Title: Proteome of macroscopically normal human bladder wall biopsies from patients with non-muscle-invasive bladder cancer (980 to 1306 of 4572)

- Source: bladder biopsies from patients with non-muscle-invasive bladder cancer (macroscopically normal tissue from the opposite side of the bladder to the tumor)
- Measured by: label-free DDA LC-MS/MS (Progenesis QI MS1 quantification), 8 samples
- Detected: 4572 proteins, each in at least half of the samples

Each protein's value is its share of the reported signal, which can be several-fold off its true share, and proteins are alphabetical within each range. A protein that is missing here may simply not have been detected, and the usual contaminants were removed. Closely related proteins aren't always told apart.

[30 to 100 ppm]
- ABI3BP [Q7Z7G0]
- ACACA [Q13085]
- ACP1 [P24666]
- ACSF2 [Q96CM8]
- ACTR1B [P42025]
- ADD1 [P35611]
- ADD3 [Q9UEY8]
- AFM [P43652]
- AHNAK2 [Q8IVF2]
- AHSA1 [O95433]
- AIMP2 [Q13155]
- AKR1C2 [P52895]
- ALAD [P13716]
- ALCAM [Q13740]
- ANKFY1 [Q9P2R3]
- ANP32E [Q9BTT0]
- AP2M1 [Q96CW1]
- ARF6/TRIM23 [P62330]
- ARL3 [P36405]
- ARPC1B/DNAH8 [O15143]
- ATP1B1 [P05026]
- ATP1B3 [P54709]
- ATP6V1A [P38606]
- AZU1 [P20160]
- BAG2 [O95816]
- BAG3 [O95817]
- BAX [Q07812]
- BCAM [P50895]
- BIN1 [O00499]
- BLVRA [P53004]
- BPNT1 [O95861]
- BSG [P35613]
- BTF3 [P20290]
- C11orf54 [Q9H0W9]
- C12orf57 [Q99622]
- C1R [P00736]
- C4B [P0C0L5]
- C7 [P10643]
- C8A [P07357]
- CACYBP [Q9HB71]
- CAMK2G [Q13555]
- CAP2 [P40123]
- CAPS [Q13938]
- CCAR2 [Q8N163]
- CCT6B [Q92526]
- CD47 [Q08722]
- CFD [P00746]
- CHCHD3 [Q9NX63]
- CHMP4B [Q9H444]
- CIRBP [Q14011]
- CLC [Q05315]
- CLTB [P09497]
- CNN3 [Q15417]
- COL5A2 [P05997]
- COPA [P53621]
- COPB1 [P53618]
- COPE [O14579]
- COPG1 [Q9Y678]
- COPS2 [P61201]
- COPS8 [Q99627]
- CPNE1 [Q99829]
- CPPED1 [Q9BRF8]
- CRABP2 [P29373]
- CRYM [Q14894]
- CSNK2A1 [P68400]
- CTNND1 [O60716]
- CTSH [P09668]
- CTSS [P25774]
- CUL2 [Q13617]
- CYC1 [P08574]
- CYRIB [Q9NUQ9]
- DAD1 [P61803]
- DAG1 [Q14118]
- DBN1 [Q16643]
- DCTN1 [Q14203]
- DDAH1 [O94760]
- DDB1 [Q16531]
- DDX19A [Q9NUU7]
- DHX15 [O43143]
- DLAT [P10515]
- DNAJA2 [O60884]
- DNAJB11 [Q9UBS4]
- DNPEP [Q9ULA0]
- DNPH1 [O43598]
- DPP3 [Q9NY33]
- DSP [P15924]
- DUSP3 [P51452]
- DYNC1I2 [Q13409]
- DYNLRB1 [Q9NP97]
- DYSF [O75923]
- EIF2S1 [P05198]
- EIF2S3B [Q2VIR3]
- EIF3A [Q14152]
- EIF3E [P60228]
- EIF3L [Q9Y262]
- EIF4A3 [P38919]
- EIF5 [P55010]
- ELANE [P08246]
- ELOC [Q15369]
- EML2 [O95834]
- ENO2 [P09104]
- ENTPD1 [P49961]
- ERH [P84090]
- ERLIN1 [O75477]
- ERO1A [Q96HE7]
- ETFB [P38117]
- FAM162A [Q96A26]
- FASN [P49327]
- FBL/FBLL1 [P22087]
- FGL2 [Q14314]
- FHL2 [Q14192]
- FIS1 [Q9Y3D6]
- FKBP2 [P26885]
- FLOT1 [O75955]
- FUBP1 [Q96AE4]
- FUCA1 [P04066]
- GALM [Q96C23]
- GBP2 [P32456]
- GCLC [P48506]
- GET3 [O43681]
- GGCT [O75223]
- GGH [Q92820]
- GLRX3 [O76003]
- GMFB [P60983]
- GNA11 [P29992]
- GNA13 [Q14344]
- GNA14 [O95837]
- GNAI3 [P08754]
- GNAQ [P50148]
- GOLGA2 [Q08379]
- GPD1L [Q8N335]
- GPNMB [Q14956]
- GRB2 [P62993]
- GSTM4 [Q03013]
- H1-10 [Q92522]
- HACD3 [Q9P035]
- HARS1 [P12081]
- HBG1 [P69891]
- HDGFL2 [Q7Z4V5]
- HEBP1 [Q9NRV9]
- HIBADH [P31937]
- HKDC1 [Q2TB90]
- HLA-DPA1 [P20036]
- HLA-DQA2 [P01906]
- HNRNPH2 [P55795]
- HP1BP3 [Q5SSJ5]
- HPRT1 [P00492]
- HSD17B2 [P37059]
- HSDL2 [Q6YN16]
- IFI30 [P13284]
- IGHV1-46 [P01743]
- IGKV1D-12 [P01611]
- IGKV1D-33 [P01593]
- IGLV3-19 [P01714]
- IPO7 [O95373]
- ISOC1 [Q96CN7]
- ITGA1 [P56199]
- ITIH5 [Q86UX2]
- IVL [P07476]
- JUP [P14923]
- KHSRP [Q92945]
- KIF5B [P33176]
- LANCL1 [O43813]
- LGALS3BP [Q08380]
- LMAN1 [P49257]
- LRG1 [P02750]
- LRPPRC [P42704]
- LRRC59 [Q96AG4]
- LXN [Q9BS40]
- MAPK1 [P28482]
- MAPK3/C4orf36/MAP3K3 [P27361]
- MECP2 [P51608]
- MICALL1 [Q8N3F8]
- MLEC [Q14165]
- MNDA/MUC17 [P41218]
- MPST [P25325]
- MRC1 [P22897]
- MTDH [Q86UE4]
- MYDGF [Q969H8]
- MYZAP [P0CAP1]
- NAPRT [Q6XQN6]
- NAXE [Q8NCW5]
- NDRG1 [Q92597]
- NDUFA10 [O95299]
- NDUFA5 [Q16718]
- NDUFA9 [Q16795]
- NDUFAB1 [O14561]
- NDUFS3 [O75489]
- NES [P48681]
- NIBAN2 [Q96TA1]
- NIPSNAP1 [Q9BPW8]
- NIPSNAP2 [O75323]
- NNT [Q13423]
- NOP56 [O00567]
- NPC2 [P61916]
- NPTN [Q9Y639]
- NSF [P46459]
- NSFL1C [Q9UNZ2]
- NUMA1/VAMP5 [Q14980]
- OTUB1 [Q96FW1]
- PAICS [P22234]
- PAWR [Q96IZ0]
- PCBD1 [P61457]
- PDAP1 [Q13442]
- PDCD4/TRPC4 [Q53EL6]
- PDCD6 [O75340]
- PDHA2 [P29803]
- PDLIM4 [P50479]
- PFKM [P08237]
- PFN2 [P35080]
- PGLYRP2 [Q96PD5]
- PGRMC2 [O15173]
- PLCD1 [P51178]
- PML [P29590]
- PON1/PON3 [P27169]
- PPA2 [Q9H2U2]
- PPP1CB [P62140]
- PPP1R12B [O60237]
- PPP2R2A [P63151]
- PPT1 [P50897]
- PREX2 [Q70Z35]
- PRKAR2B [P31323]
- PRPF19 [Q9UMS4]
- PRPS1L1 [P21108]
- PRXL2A [Q9BRX8]
- PSMA1 [P25786]
- PSMC2 [P35998]
- PSMC3 [P17980]
- PSMC4 [P43686]
- PSMC5 [P62195]
- PSMC6 [P62333]
- PSMD11 [O00231]
- PSMD13 [Q9UNM6]
- PSMD2 [Q13200]
- PSMD4 [P55036]
- PTMA [P06454]
- RAB11B [Q15907]
- RAB18 [Q9NP72]
- RAC2 [P15153]
- RAD23A [P54725]
- RALA [P11233]
- RALY/RALYL [Q9UKM9]
- RANBP1 [P43487]
- RARS1 [P54136]
- RBBP4 [Q09028]
- RBM14 [Q96PK6]
- RBM3 [P98179]
- RBMX [P38159]
- REEP5 [Q00765]
- RHOC [P08134]
- RHOG [P84095]
- RNF213/SCG3 [Q63HN8]
- RPL31 [P62899]
- RPL37A [P61513]
- RPL38/CEP85L/SMYD3 [P63173]
- RPS10P5 [Q9NQ39]
- RPS11 [P62280]
- RPS25 [P62851]
- RPS26P11 [Q5JNZ5]
- RPS27A [P62979]
- RPS27L [Q71UM5]
- RTRAF/ALMS1 [Q9Y224]
- RUVBL1 [Q9Y265]
- S100A13 [Q99584]
- S100A2 [P29034]
- SBDS [Q9Y3A5]
- SEC23A [Q15436]
- SEPTIN10 [Q9P0V9]
- SERPINA6 [P08185]
- SF3B2 [Q13435]
- SF3B3 [Q15393]
- SF3B4 [Q15427]
- SLC25A11 [Q02978]
- SLC25A24 [Q6NUK1]
- SLC25A6 [P12236]
- SLC2A1 [P11166]
- SNRPB [P14678]
- SNRPD3 [P62318]
- SORD [Q00796]
- SPR [P35270]
- SPTBN2 [O15020]
- SRPX [P78539]
- SRSF2 [Q01130]
- SRSF7 [Q16629]
- SSB [P05455]
- SSR1 [P43307]
- SSR4 [P51571]
- STAP2 [Q9UGK3]
- STAT1 [P42224]
- STAT3/PATJ [P40763]
- STRAP [Q9Y3F4]
- STT3A [P46977]
- SUCLA2 [Q9P2R7]
- SULT1A1 [P50225]
- SUN2 [Q9UH99]
- SURF4 [O15260]
- TACSTD2 [P09758]
- TARDBP [Q13148]
- TARS1 [P26639]
- TAX1BP3 [O14907]
- TBCA [O75347]
- TBCB [Q99426]
- TESC [Q96BS2]
- TIMP3 [P35625]
- TJP1 [Q07157]
- TMED2 [Q15363]
- TMEM205 [Q6UW68]
- TMOD3 [Q9NYL9]
- TOMM70 [O94826]
- TPD52 [P55327]
- TPD52L2 [O43399]
- TPR [P12270]
- TRIM33 [Q9UPN9]
- TXN2 [Q99757]
- U2AF2 [P26368]
- UBE2I [P63279]
- UBXN1 [Q04323]
- UGGT1 [Q9NYU2]
- UGT1A5 [P35504]
- USP14 [P54578]
- VPS26A [O75436]
- VPS29 [Q9UBQ0]
- VWA5A [O00534]
- VWF [P04275]
- WAS [P42768]
- XPO1 [O14980]
- YBX1 [P67809]